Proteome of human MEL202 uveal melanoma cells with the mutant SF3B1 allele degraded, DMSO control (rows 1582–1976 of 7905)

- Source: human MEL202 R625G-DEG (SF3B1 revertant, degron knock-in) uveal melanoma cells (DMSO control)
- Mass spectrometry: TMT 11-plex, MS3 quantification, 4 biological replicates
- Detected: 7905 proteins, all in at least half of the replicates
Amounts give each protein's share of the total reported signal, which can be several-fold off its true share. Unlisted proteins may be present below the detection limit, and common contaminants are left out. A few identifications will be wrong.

| Rank | Gene | Protein name | Amount (ppm) |
| --- | --- | --- | --- |
| 1582 | GPS1 | COP9 signalosome complex subunit 1 | 170 |
| 1583 | VPS16 | Vacuolar protein sorting-associated protein 16 homolog | 170 |
| 1584 | TBL1XR1 | F-box-like/WD repeat-containing protein TBL1XR1 | 170 |
| 1585 | RBM15 | RNA-binding protein 15 | 170 |
| 1586 | C9orf78 | Splicing factor C9orf78 | 170 |
| 1587 | LARS2 | Leucine--tRNA ligase, mitochondrial | 170 |
| 1588 | FKBP15 | FK506-binding protein 15 | 170 |
| 1589 | GPHN | Gephyrin | 170 |
| 1590 | PSMD9 | 26S proteasome non-ATPase regulatory subunit 9 | 170 |
| 1591 | LRRC40 | Leucine-rich repeat-containing protein 40 | 170 |
| 1592 | SRGAP2 | SLIT-ROBO Rho GTPase-activating protein 2 | 170 |
| 1593 | DOCK10 | Dedicator of cytokinesis protein 10 | 170 |
| 1594 | ELOA | Elongin-A | 170 |
| 1595 | EIF2S3 | Eukaryotic translation initiation factor 2 subunit 3 | 170 |
| 1596 | CLCC1 | Chloride channel CLIC-like protein 1 | 170 |
| 1597 | ATP6V1E1 | V-type proton ATPase subunit E 1 | 170 |
| 1598 | GET3 | ATPase GET3 | 170 |
| 1599 | PCK2 | Phosphoenolpyruvate carboxykinase [GTP], mitochondrial | 170 |
| 1600 | STOM | Stomatin | 170 |
| 1601 | SEC24C | Protein transport protein Sec24C | 170 |
| 1602 | SRPK1 | SRSF protein kinase 1 | 170 |
| 1603 | DHTKD1 | 2-oxoadipate dehydrogenase complex component E1 | 170 |
| 1604 | PPP1R7 | Protein phosphatase 1 regulatory subunit 7 | 170 |
| 1605 | XPNPEP1 | Xaa-Pro aminopeptidase 1 | 170 |
| 1606 | DAG1 | Dystroglycan 1 | 170 |
| 1607 | REEP5 | Receptor expression-enhancing protein 5 | 170 |
| 1608 | RBM5 | RNA-binding protein 5 | 170 |
| 1609 | LRP1 | Prolow-density lipoprotein receptor-related protein 1 | 170 |
| 1610 | MAD1L1 | Mitotic spindle assembly checkpoint protein MAD1 | 170 |
| 1611 | GTF2F2 | General transcription factor IIF subunit 2 | 170 |
| 1612 | GNS | N-acetylglucosamine-6-sulfatase | 170 |
| 1613 | FAM114A2 | Protein FAM114A2 | 170 |
| 1614 | SPTLC1 | Serine palmitoyltransferase 1 | 170 |
| 1615 | ARID1B | AT-rich interactive domain-containing protein 1B | 170 |
| 1616 | PLEKHA2 | Pleckstrin homology domain-containing family A member 2 | 170 |
| 1617 | PAK1IP1 | p21-activated protein kinase-interacting protein 1 | 170 |
| 1618 | SRSF5 | Serine/arginine-rich splicing factor 5 | 160 |
| 1619 | STUB1 | E3 ubiquitin-protein ligase CHIP | 160 |
| 1620 | SPART | Spartin | 160 |
| 1621 | PPM1A | Protein phosphatase 1A | 160 |
| 1622 | S100A13 | Protein S100-A13 | 160 |
| 1623 | UBQLN1 | Ubiquilin-1 | 160 |
| 1624 | U2AF1 | Splicing factor U2AF 35 kDa subunit | 160 |
| 1625 | LZTFL1 | Leucine zipper transcription factor-like protein 1 | 160 |
| 1626 | IVD | Isovaleryl-CoA dehydrogenase, mitochondrial | 160 |
| 1627 | DNAJB4 | DnaJ homolog subfamily B member 4 | 160 |
| 1628 | CBX5 | Chromobox protein homolog 5 | 160 |
| 1629 | RETSAT | All-trans-retinol 13,14-reductase | 160 |
| 1630 | EZR | Ezrin | 160 |
| 1631 | SNCA | Alpha-synuclein | 160 |
| 1632 | PIK3C3 | Phosphatidylinositol 3-kinase catalytic subunit type 3 | 160 |
| 1633 | HM13 | Signal peptide peptidase | 160 |
| 1634 | IPO4 | Importin-4 | 160 |
| 1635 | SKIC8 | Superkiller complex protein 8 | 160 |
| 1636 | VPS35L | VPS35 endosomal protein-sorting factor-like | 160 |
| 1637 | NARS2 | Asparaginyl-tRNA synthetase | 160 |
| 1638 | PSMB7 | Proteasome subunit beta type-7 | 160 |
| 1639 | SLC25A11 | Mitochondrial 2-oxoglutarate/malate carrier protein | 160 |
| 1640 | MANF | Mesencephalic astrocyte-derived neurotrophic factor | 160 |
| 1641 | MRPS7 | Small ribosomal subunit protein uS7m | 160 |
| 1642 | EHBP1L1 | EH domain-binding protein 1-like protein 1 | 160 |
| 1643 | KIF13B | Kinesin-like protein KIF13B | 160 |
| 1644 | HELZ | Probable helicase with zinc finger domain | 160 |
| 1645 | SELENBP1 | Methanethiol oxidase | 160 |
| 1646 | PPP5C | Serine/threonine-protein phosphatase 5 | 160 |
| 1647 | RPP30 | Ribonuclease P protein subunit p30 | 160 |
| 1648 | DSTYK | Dual serine/threonine and tyrosine protein kinase | 160 |
| 1649 | HSDL2 | Hydroxysteroid dehydrogenase-like protein 2 | 160 |
| 1650 | TOMM40 | Mitochondrial import receptor subunit TOM40 homolog | 160 |
| 1651 | RABGAP1 | Rab GTPase-activating protein 1 | 160 |
| 1652 | BICD2 | Protein bicaudal D homolog 2 | 160 |
| 1653 | TOMM34 | Mitochondrial import receptor subunit TOM34 | 160 |
| 1654 | SEC22B | Vesicle-trafficking protein SEC22b | 160 |
| 1655 | INF2 | Inverted formin-2 | 160 |
| 1656 | HNRNPLL | Heterogeneous nuclear ribonucleoprotein L-like | 160 |
| 1657 | NOP53 | Ribosome biogenesis protein NOP53 | 160 |
| 1658 | BRD8 | Bromodomain-containing protein 8 | 160 |
| 1659 | VIRMA | Protein virilizer homolog | 160 |
| 1660 | TFAM | Transcription factor A, mitochondrial | 160 |
| 1661 | RAB18 | Ras-related protein Rab-18 | 160 |
| 1662 | SLC38A10 | Solute carrier family 38 member 10 | 160 |
| 1663 | TBC1D7 | TBC1 domain family member 7 | 160 |
| 1664 | LMAN1 | Protein ERGIC-53 | 160 |
| 1665 | STOML2 | Stomatin-like protein 2, mitochondrial | 160 |
| 1666 | RPS23 | Small ribosomal subunit protein uS12 | 160 |
| 1667 | ZNF106 | Zinc finger protein 106 | 160 |
| 1668 | SLC25A12 | Electrogenic aspartate/glutamate antiporter SLC25A12, mitochondrial | 160 |
| 1669 | PPP4R2 | Serine/threonine-protein phosphatase 4 regulatory subunit 2 | 160 |
| 1670 | AP2A2 | AP-2 complex subunit alpha-2 | 160 |
| 1671 | FASTKD5 | FAST kinase domain-containing protein 5, mitochondrial | 160 |
| 1672 | TOR1AIP2 | Torsin-1A-interacting protein 2 | 160 |
| 1673 | PPP1R8 | Nuclear inhibitor of protein phosphatase 1 | 160 |
| 1674 | DHX16 | Pre-mRNA-splicing factor ATP-dependent RNA helicase DHX16 | 160 |
| 1675 | ITPKB | Inositol-trisphosphate 3-kinase B | 160 |
| 1676 | PREP | Prolyl endopeptidase | 160 |
| 1677 | PI4KB | Phosphatidylinositol 4-kinase beta | 160 |
| 1678 | UFD1 | Ubiquitin recognition factor in ER-associated degradation protein 1 | 160 |
| 1679 | ZC3H11A | Zinc finger CCCH domain-containing protein 11A | 160 |
| 1680 | BCAS2 | Pre-mRNA-splicing factor SPF27 | 160 |
| 1681 | VPS18 | Vacuolar protein sorting-associated protein 18 homolog | 160 |
| 1682 | MRPS27 | Small ribosomal subunit protein mS27 | 160 |
| 1683 | POLDIP3 | Polymerase delta-interacting protein 3 | 160 |
| 1684 | CDK12 | Cyclin-dependent kinase 12 | 160 |
| 1685 | PDE12 | 2',5'-phosphodiesterase 12 | 160 |
| 1686 | POLE | DNA polymerase epsilon catalytic subunit A | 160 |
| 1687 | CLTA | Clathrin light chain A | 160 |
| 1688 | CAPZA2 | F-actin-capping protein subunit alpha-2 | 160 |
| 1689 | HIP1 | Huntingtin-interacting protein 1 | 160 |
| 1690 | DRG1 | Developmentally-regulated GTP-binding protein 1 | 160 |
| 1691 | TNPO3 | Transportin-3 | 160 |
| 1692 | FTO | Alpha-ketoglutarate-dependent dioxygenase FTO | 160 |
| 1693 | EXOSC7 | Exosome complex component RRP42 | 160 |
| 1694 | FOXK1 | Forkhead box protein K1 | 160 |
| 1695 | RPRD2 | Regulation of nuclear pre-mRNA domain-containing protein 2 | 160 |
| 1696 | FLOT2 | Flotillin-2 | 160 |
| 1697 | AKAP12 | A-kinase anchor protein 12 | 160 |
| 1698 | MRPL48 | Large ribosomal subunit protein mL48 | 160 |
| 1699 | AACS | Acetoacetyl-CoA synthetase | 160 |
| 1700 | PON2 | Serum paraoxonase/arylesterase 2 | 160 |
| 1701 | AIP | AH receptor-interacting protein | 160 |
| 1702 | SERPINB1 | Leukocyte elastase inhibitor | 160 |
| 1703 | ANLN | Anillin | 160 |
| 1704 | ACAA2 | 3-ketoacyl-CoA thiolase, mitochondrial | 160 |
| 1705 | ASCC3 | Activating signal cointegrator 1 complex subunit 3 | 160 |
| 1706 | BAIAP2 | BAR/IMD domain-containing adapter protein 2 | 160 |
| 1707 | NAE1 | NEDD8-activating enzyme E1 regulatory subunit | 160 |
| 1708 | NAA25 | N-alpha-acetyltransferase 25, NatB auxiliary subunit | 160 |
| 1709 | CPD | Carboxypeptidase D | 160 |
| 1710 | ZBTB10 | Zinc finger and BTB domain-containing protein 10 | 160 |
| 1711 | SNRPA | U1 small nuclear ribonucleoprotein A | 160 |
| 1712 | TDRD7 | Tudor domain-containing protein 7 | 160 |
| 1713 | TASOR | Protein TASOR | 160 |
| 1714 | EP300 | Histone acetyltransferase p300 | 160 |
| 1715 | UBAP2 | Ubiquitin-associated protein 2 | 160 |
| 1716 | JPT1 | Jupiter microtubule associated homolog 1 | 160 |
| 1717 | AK3 | GTP:AMP phosphotransferase AK3, mitochondrial | 160 |
| 1718 | PPT1 | Palmitoyl-protein thioesterase 1 | 160 |
| 1719 | DDX20 | Probable ATP-dependent RNA helicase DDX20 | 160 |
| 1720 | GRWD1 | Glutamate-rich WD repeat-containing protein 1 | 160 |
| 1721 | ARFGEF2 | Brefeldin A-inhibited guanine nucleotide-exchange protein 2 | 160 |
| 1722 | RRS1 | Ribosome biogenesis regulatory protein homolog | 160 |
| 1723 | NELFB | Negative elongation factor B | 160 |
| 1724 | HOOK3 | Protein Hook homolog 3 | 160 |
| 1725 | SNX8 | Sorting nexin-8 | 160 |
| 1726 | LTN1 | E3 ubiquitin-protein ligase listerin | 160 |
| 1727 | MED1 | Mediator of RNA polymerase II transcription subunit 1 | 160 |
| 1728 | VPS11 | Vacuolar protein sorting-associated protein 11 homolog | 160 |
| 1729 | SDHB | Succinate dehydrogenase [ubiquinone] iron-sulfur subunit, mitochondrial | 160 |
| 1730 | RABGGTA | Geranylgeranyl transferase type-2 subunit alpha | 160 |
| 1731 | MAP7D1 | MAP7 domain-containing protein 1 | 160 |
| 1732 | S100A1 | Protein S100-A1 | 160 |
| 1733 | DHX57 | Putative ATP-dependent RNA helicase DHX57 | 160 |
| 1734 | UTP11 | Probable U3 small nucleolar RNA-associated protein 11 | 160 |
| 1735 | TM9SF3 | Transmembrane 9 superfamily member 3 | 160 |
| 1736 | SEC63 | Translocation protein SEC63 homolog | 160 |
| 1737 | PGLS | 6-phosphogluconolactonase | 160 |
| 1738 | CPSF3 | Cleavage and polyadenylation specificity factor subunit 3 | 160 |
| 1739 | NDUFA5 | NADH dehydrogenase [ubiquinone] 1 alpha subcomplex subunit 5 | 160 |
| 1740 | PPP1R2 | Protein phosphatase inhibitor 2 | 160 |
| 1741 | EIF6 | Eukaryotic translation initiation factor 6 | 160 |
| 1742 | DUS3L | tRNA-dihydrouridine(47) synthase [NAD(P)(+)]-like | 160 |
| 1743 | CHAF1A | Chromatin assembly factor 1 subunit A | 160 |
| 1744 | GDI1 | Rab GDP dissociation inhibitor alpha | 160 |
| 1745 | LAMTOR2 | Ragulator complex protein LAMTOR2 | 160 |
| 1746 | CRACD | Capping protein-inhibiting regulator of actin dynamics | 160 |
| 1747 | C1orf198 | Uncharacterized protein C1orf198 | 160 |
| 1748 | MECP2 | Methyl-CpG-binding protein 2 | 160 |
| 1749 | ATP5ME | ATP synthase F(0) complex subunit e, mitochondrial | 160 |
| 1750 | PDLIM7 | PDZ and LIM domain protein 7 | 150 |
| 1751 | NUP85 | Nuclear pore complex protein Nup85 | 150 |
| 1752 | FNDC3A | Fibronectin type-III domain-containing protein 3A | 150 |
| 1753 | RTTN | Rotatin | 150 |
| 1754 | PRKG1 | cGMP-dependent protein kinase 1 | 150 |
| 1755 | RPS6KA1 | Ribosomal protein S6 kinase alpha-1 | 150 |
| 1756 | ZC3H7A | Zinc finger CCCH domain-containing protein 7A | 150 |
| 1757 | PCMT1 | Protein-L-isoaspartate(D-aspartate) O-methyltransferase | 150 |
| 1758 | KLC2 | Kinesin light chain 2 | 150 |
| 1759 | DHX8 | ATP-dependent RNA helicase DHX8 | 150 |
| 1760 | TPD52L2 | Tumor protein D54 | 150 |
| 1761 | TRIM33 | E3 ubiquitin-protein ligase TRIM33 | 150 |
| 1762 | YTHDF3 | YTH domain-containing family protein 3 | 150 |
| 1763 | SOX6 | Transcription factor SOX-6 | 150 |
| 1764 | XPO4 | Exportin-4 | 150 |
| 1765 | LGALS3BP | Galectin-3-binding protein | 150 |
| 1766 | LMAN2 | Vesicular integral-membrane protein VIP36 | 150 |
| 1767 | SOAT1 | Sterol O-acyltransferase 1 | 150 |
| 1768 | USP8 | Ubiquitin carboxyl-terminal hydrolase 8 | 150 |
| 1769 | BAG3 | BAG family molecular chaperone regulator 3 | 150 |
| 1770 | CAPN2 | Calpain-2 catalytic subunit | 150 |
| 1771 | MTHFD2 | Bifunctional methylenetetrahydrofolate dehydrogenase/cyclohydrolase, mitochondrial | 150 |
| 1772 | HNRNPA0 | Heterogeneous nuclear ribonucleoprotein A0 | 150 |
| 1773 | RPL35A | Large ribosomal subunit protein eL33 | 150 |
| 1774 | FMR1 | Fragile X messenger ribonucleoprotein 1 | 150 |
| 1775 | SNX4 | Sorting nexin-4 | 150 |
| 1776 | FKBP10 | Peptidyl-prolyl cis-trans isomerase FKBP10 | 150 |
| 1777 | RALB | Ras-related protein Ral-B | 150 |
| 1778 | FSCN1 | Fascin | 150 |
| 1779 | ATP5J2-PTCD1 | ATP5J2-PTCD1 readthrough | 150 |
| 1780 | MFN2 | Mitofusin-2 | 150 |
| 1781 | VASP | Vasodilator-stimulated phosphoprotein | 150 |
| 1782 | POLR2C | DNA-directed RNA polymerase II subunit RPB3 | 150 |
| 1783 | SPCS3 | Signal peptidase complex subunit 3 | 150 |
| 1784 | FLOT1 | Flotillin-1 | 150 |
| 1785 | KIF20A | Kinesin-like protein KIF20A | 150 |
| 1786 | CYC1 | Cytochrome c1, heme protein, mitochondrial | 150 |
| 1787 | EMG1 | Ribosomal RNA small subunit methyltransferase NEP1 | 150 |
| 1788 | NVL | Nuclear valosin-containing protein-like | 150 |
| 1789 | MARK3 | MAP/microtubule affinity-regulating kinase 3 | 150 |
| 1790 | BUB3 | Mitotic checkpoint protein BUB3 | 150 |
| 1791 | MARCKSL1 | MARCKS-related protein | 150 |
| 1792 | EFHD1 | EF-hand domain-containing protein D1 | 150 |
| 1793 | SPARC | SPARC | 150 |
| 1794 | PSMD8 | 26S proteasome non-ATPase regulatory subunit 8 | 150 |
| 1795 | PABPN1 | Polyadenylate-binding protein 2 | 150 |
| 1796 | CRTAP | Cartilage-associated protein | 150 |
| 1797 | SUGP2 | SURP and G-patch domain-containing protein 2 | 150 |
| 1798 | TUBGCP3 | Gamma-tubulin complex component 3 | 150 |
| 1799 | ARF4 | ADP-ribosylation factor 4 | 150 |
| 1800 | APP | Amyloid-beta precursor protein | 150 |
| 1801 | IBTK | Inhibitor of Bruton tyrosine kinase | 150 |
| 1802 | HSD17B10 | 3-hydroxyacyl-CoA dehydrogenase type-2 | 150 |
| 1803 | LUC7L3 | Luc7-like protein 3 | 150 |
| 1804 | SLC27A4 | Long-chain fatty acid transport protein 4 | 150 |
| 1805 | DDX31 | ATP-dependent DNA helicase DDX31 | 150 |
| 1806 | TRMT6 | tRNA (adenine(58)-N(1))-methyltransferase non-catalytic subunit TRM6 | 150 |
| 1807 | NOSIP | Nitric oxide synthase-interacting protein | 150 |
| 1808 | CNPY2 | Protein canopy homolog 2 | 150 |
| 1809 | HS1BP3 | HCLS1-binding protein 3 | 150 |
| 1810 | CSTF2T | Cleavage stimulation factor subunit 2 tau variant | 150 |
| 1811 | GIGYF2 | GRB10-interacting GYF protein 2 | 150 |
| 1812 | TRMT5 | tRNA (guanine(37)-N(1))-methyltransferase | 150 |
| 1813 | TRAPPC8 | Trafficking protein particle complex subunit 8 | 150 |
| 1814 | PINX1 | PIN2/TERF1-interacting telomerase inhibitor 1 | 150 |
| 1815 | SUPV3L1 | ATP-dependent RNA helicase SUPV3L1, mitochondrial | 150 |
| 1816 | CUTA | Protein CutA | 150 |
| 1817 | DCAF1 | DDB1- and CUL4-associated factor 1 | 150 |
| 1818 | DLAT | Dihydrolipoyllysine-residue acetyltransferase component of pyruvate dehydrogenase complex, mitochondrial | 150 |
| 1819 | MRPS22 | Small ribosomal subunit protein mS22 | 150 |
| 1820 | FKBP1A | Peptidyl-prolyl cis-trans isomerase FKBP1A | 150 |
| 1821 | IMPDH1 | Inosine-5'-monophosphate dehydrogenase 1 | 150 |
| 1822 | PPP2R5C | Serine/threonine-protein phosphatase 2A 56 kDa regulatory subunit gamma isoform | 150 |
| 1823 | CNN2 | Calponin-2 | 150 |
| 1824 | NAA10 | N-alpha-acetyltransferase 10 | 150 |
| 1825 | DPF2 | Zinc finger protein ubi-d4 | 150 |
| 1826 | KIF20B | Kinesin-like protein KIF20B | 150 |
| 1827 | DPYSL4 | Dihydropyrimidinase-related protein 4 | 150 |
| 1828 | RPL35 | Large ribosomal subunit protein uL29 | 150 |
| 1829 | NUDT21 | Cleavage and polyadenylation specificity factor subunit 5 | 150 |
| 1830 | DUT | Deoxyuridine 5'-triphosphate nucleotidohydrolase, mitochondrial | 150 |
| 1831 | TBCD | Tubulin-specific chaperone D | 150 |
| 1832 | PLXNC1 | Plexin-C1 | 150 |
| 1833 | FERMT1 | Fermitin family homolog 1 | 150 |
| 1834 | CLPB | Mitochondrial disaggregase | 150 |
| 1835 | DYNLL1 | Dynein light chain 1, cytoplasmic | 150 |
| 1836 | DIS3L2 | DIS3-like exonuclease 2 | 150 |
| 1837 | NUP37 | Nucleoporin Nup37 | 150 |
| 1838 | PPIF | Peptidyl-prolyl cis-trans isomerase F, mitochondrial | 150 |
| 1839 | CARM1 | Histone-arginine methyltransferase CARM1 | 150 |
| 1840 | MCCC2 | Methylcrotonoyl-CoA carboxylase beta chain, mitochondrial | 150 |
| 1841 | SOX10 | Transcription factor SOX-10 | 150 |
| 1842 | PFDN6 | Prefoldin subunit 6 | 150 |
| 1843 | ERCC3 | General transcription and DNA repair factor IIH helicase/translocase subunit XPB | 150 |
| 1844 | NRCAM | Neuronal cell adhesion molecule | 150 |
| 1845 | INTS13 | Integrator complex subunit 13 | 150 |
| 1846 | RPS21 | Small ribosomal subunit protein eS21 | 150 |
| 1847 | PSMD7 | 26S proteasome non-ATPase regulatory subunit 7 | 150 |
| 1848 | ATP5PB | ATP synthase peripheral stalk subunit b, mitochondrial | 150 |
| 1849 | DLGAP5 | Disks large-associated protein 5 | 150 |
| 1850 | NRBP1 | Nuclear receptor-binding protein | 150 |
| 1851 | ZMYM3 | Zinc finger MYM-type protein 3 | 150 |
| 1852 | UBE3C | Ubiquitin-protein ligase E3C | 150 |
| 1853 | VPS33A | Vacuolar protein sorting-associated protein 33A | 150 |
| 1854 | FANCD2 | Fanconi anemia group D2 protein | 150 |
| 1855 | DBNL | Drebrin-like protein | 150 |
| 1856 | PALS2 | Protein PALS2 | 150 |
| 1857 | VBP1 | Prefoldin subunit 3 | 150 |
| 1858 | TTC1 | Tetratricopeptide repeat protein 1 | 150 |
| 1859 | MIA2 | Melanoma inhibitory activity protein 2 | 150 |
| 1860 | ZMYND8 | MYND-type zinc finger-containing chromatin reader ZMYND8 | 150 |
| 1861 | EED | Polycomb protein EED | 150 |
| 1862 | RARS2 | Probable arginine--tRNA ligase, mitochondrial | 150 |
| 1863 | KPNA3 | Importin subunit alpha-4 | 150 |
| 1864 | ARAP1 | Arf-GAP with Rho-GAP domain, ANK repeat and PH domain-containing protein 1 | 150 |
| 1865 | PMM2 | Phosphomannomutase 2 | 150 |
| 1866 | NDUFS3 | NADH dehydrogenase [ubiquinone] iron-sulfur protein 3, mitochondrial | 150 |
| 1867 | LAS1L | Ribosomal biogenesis protein LAS1L | 150 |
| 1868 | POLR1G | DNA-directed RNA polymerase I subunit RPA34 | 150 |
| 1869 | HADH | Hydroxyacyl-coenzyme A dehydrogenase, mitochondrial | 150 |
| 1870 | DIAPH3 | Protein diaphanous homolog 3 | 150 |
| 1871 | ZNHIT6 | Box C/D snoRNA protein 1 | 150 |
| 1872 | SRP14 | Signal recognition particle 14 kDa protein | 150 |
| 1873 | DCAF13 | DDB1- and CUL4-associated factor 13 | 150 |
| 1874 | NUDT4 | Diphosphoinositol polyphosphate phosphohydrolase 2 | 150 |
| 1875 | PSMA2 | Proteasome subunit alpha type-2 | 150 |
| 1876 | MED12 | Mediator of RNA polymerase II transcription subunit 12 | 150 |
| 1877 | TIAL1 | Nucleolysin TIAR | 140 |
| 1878 | GLYR1 | Cytokine-like nuclear factor N-PAC | 140 |
| 1879 | PSAP | Prosaposin | 140 |
| 1880 | NUP62 | Nuclear pore glycoprotein p62 | 140 |
| 1881 | CHD1L | Chromodomain-helicase-DNA-binding protein 1-like | 140 |
| 1882 | GLA | Alpha-galactosidase A | 140 |
| 1883 | CPVL | Probable serine carboxypeptidase CPVL | 140 |
| 1884 | MTA1 | Metastasis-associated protein MTA1 | 140 |
| 1885 | GTF3C3 | General transcription factor 3C polypeptide 3 | 140 |
| 1886 | EIF4H | Eukaryotic translation initiation factor 4H | 140 |
| 1887 | RBM27 | RNA-binding protein 27 | 140 |
| 1888 | RPL7L1 | Ribosomal protein uL30-like | 140 |
| 1889 | LARP4B | La-related protein 4B | 140 |
| 1890 | ZNF318 | Zinc finger protein 318 | 140 |
| 1891 | JMJD6 | Bifunctional arginine demethylase and lysyl-hydroxylase JMJD6 | 140 |
| 1892 | INTS1 | Integrator complex subunit 1 | 140 |
| 1893 | H3C15 | Histone H3.2 | 140 |
| 1894 | SMU1 | WD40 repeat-containing protein SMU1 | 140 |
| 1895 | HSD17B11 | Estradiol 17-beta-dehydrogenase 11 | 140 |
| 1896 | DAPK1 | Death-associated protein kinase 1 | 140 |
| 1897 | COIL | Coilin | 140 |
| 1898 | RPS20 | Small ribosomal subunit protein uS10 | 140 |
| 1899 | DAAM1 | Disheveled-associated activator of morphogenesis 1 | 140 |
| 1900 | RCOR1 | REST corepressor 1 | 140 |
| 1901 | PPP2R5A | Serine/threonine-protein phosphatase 2A 56 kDa regulatory subunit alpha isoform | 140 |
| 1902 | METAP2 | Methionine aminopeptidase 2 | 140 |
| 1903 | GINS3 | DNA replication complex GINS protein PSF3 | 140 |
| 1904 | DFFA | DNA fragmentation factor subunit alpha | 140 |
| 1905 | CAB39 | Calcium-binding protein 39 | 140 |
| 1906 | H1-10 | Histone H1.10 | 140 |
| 1907 | DTYMK | Thymidylate kinase | 140 |
| 1908 | TAX1BP1 | Tax1-binding protein 1 | 140 |
| 1909 | CTSC | Dipeptidyl peptidase 1 | 140 |
| 1910 | COG4 | Conserved oligomeric Golgi complex subunit 4 | 140 |
| 1911 | ARPC5L | Actin-related protein 2/3 complex subunit 5-like protein | 140 |
| 1912 | SRSF2 | Serine/arginine-rich splicing factor 2 | 140 |
| 1913 | RFX5 | DNA-binding protein RFX5 | 140 |
| 1914 | ECH1 | Delta(3,5)-Delta(2,4)-dienoyl-CoA isomerase, mitochondrial | 140 |
| 1915 | EXOSC3 | Exosome complex component RRP40 | 140 |
| 1916 | BCCIP | BRCA2 and CDKN1A-interacting protein | 140 |
| 1917 | NUP88 | Nuclear pore complex protein Nup88 | 140 |
| 1918 | HDAC1 | Histone deacetylase 1 | 140 |
| 1919 | E9PCH4 | Rap guanine nucleotide exchange factor 6 | 140 |
| 1920 | KIF1C | Kinesin-like protein KIF1C | 140 |
| 1921 | ANP32B | Acidic leucine-rich nuclear phosphoprotein 32 family member B | 140 |
| 1922 | CCDC51 | Mitochondrial potassium channel | 140 |
| 1923 | MRPS23 | Small ribosomal subunit protein mS23 | 140 |
| 1924 | NT5C3A | Cytosolic 5'-nucleotidase 3A | 140 |
| 1925 | TMA16 | Translation machinery-associated protein 16 | 140 |
| 1926 | CTDP1 | RNA polymerase II subunit A C-terminal domain phosphatase | 140 |
| 1927 | FARSA | Phenylalanine--tRNA ligase alpha subunit | 140 |
| 1928 | NBN | Nibrin | 140 |
| 1929 | SNRPD3 | Small nuclear ribonucleoprotein Sm D3 | 140 |
| 1930 | KHDRBS1 | KH domain-containing, RNA-binding, signal transduction-associated protein 1 | 140 |
| 1931 | RAPH1 | Ras-associated and pleckstrin homology domains-containing protein 1 | 140 |
| 1932 | RSBN1L | Lysine-specific demethylase RSBN1L | 140 |
| 1933 | ACOT7 | Cytosolic acyl coenzyme A thioester hydrolase | 140 |
| 1934 | TBK1 | Serine/threonine-protein kinase TBK1 | 140 |
| 1935 | ZC3HC1 | Zinc finger C3HC-type protein 1 | 140 |
| 1936 | STAG1 | Cohesin subunit SA-1 | 140 |
| 1937 | NACA | Nascent polypeptide-associated complex subunit alpha, muscle-specific form | 140 |
| 1938 | COPG2 | Coatomer subunit gamma-2 | 140 |
| 1939 | PRXL2A | Peroxiredoxin-like 2A | 140 |
| 1940 | MMS19 | MMS19 nucleotide excision repair protein homolog | 140 |
| 1941 | PTPRF | Receptor-type tyrosine-protein phosphatase F | 140 |
| 1942 | GFUS | GDP-L-fucose synthase | 140 |
| 1943 | MED16 | Mediator of RNA polymerase II transcription subunit 16 | 140 |
| 1944 | EXOC2 | Exocyst complex component 2 | 140 |
| 1945 | SRBD1 | S1 RNA-binding domain-containing protein 1 | 140 |
| 1946 | TRIP10 | Cdc42-interacting protein 4 | 140 |
| 1947 | GEMIN4 | Gem-associated protein 4 | 140 |
| 1948 | SVIL | Supervillin | 140 |
| 1949 | NCAPG2 | Condensin-2 complex subunit G2 | 140 |
| 1950 | ANKLE2 | Ankyrin repeat and LEM domain-containing protein 2 | 140 |
| 1951 | PSMD14 | 26S proteasome non-ATPase regulatory subunit 14 | 140 |
| 1952 | WDR75 | WD repeat-containing protein 75 | 140 |
| 1953 | KIN | DNA/RNA-binding protein KIN17 | 140 |
| 1954 | DHX33 | ATP-dependent RNA helicase DHX33 | 140 |
| 1955 | CMPK1 | UMP-CMP kinase | 140 |
| 1956 | CNOT10 | CCR4-NOT transcription complex subunit 10 | 140 |
| 1957 | HERC2 | E3 ubiquitin-protein ligase HERC2 | 140 |
| 1958 | WDR11 | WD repeat-containing protein 11 | 140 |
| 1959 | SCPEP1 | Retinoid-inducible serine carboxypeptidase | 140 |
| 1960 | SNW1 | SNW domain-containing protein 1 | 140 |
| 1961 | CD2BP2 | CD2 antigen cytoplasmic tail-binding protein 2 | 140 |
| 1962 | HDAC4 | Histone deacetylase 4 | 140 |
| 1963 | THOC5 | THO complex subunit 5 | 140 |
| 1964 | BPHL | Serine hydrolase BPHL | 140 |
| 1965 | PCNP | PEST proteolytic signal-containing nuclear protein | 140 |
| 1966 | LSG1 | Large subunit GTPase 1 homolog | 140 |
| 1967 | STT3A | Dolichyl-diphosphooligosaccharide--protein glycosyltransferase subunit STT3A | 140 |
| 1968 | SEC24B | Protein transport protein Sec24B | 140 |
| 1969 | TMF1 | TATA element modulatory factor | 140 |
| 1970 | UBR2 | E3 ubiquitin-protein ligase UBR2 | 140 |
| 1971 | ECI1 | Enoyl-CoA delta isomerase 1, mitochondrial | 140 |
| 1972 | TIMM13 | Mitochondrial import inner membrane translocase subunit Tim13 | 140 |
| 1973 | STT3B | Dolichyl-diphosphooligosaccharide--protein glycosyltransferase subunit STT3B | 140 |
| 1974 | CLINT1 | Clathrin interactor 1 | 140 |
| 1975 | AATF | Protein AATF | 140 |
| 1976 | RAB5C | Ras-related protein Rab-5C | 140 |